Title: 2-Butoxypyridine

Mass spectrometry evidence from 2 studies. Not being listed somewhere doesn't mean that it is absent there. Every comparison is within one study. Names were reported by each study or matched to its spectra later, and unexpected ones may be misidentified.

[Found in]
• urine (Homo sapiens)  1 study
• small intestine lumen (microbial community with Homo sapiens)  1 study
• stool (microbial community with Homo sapiens)  1 study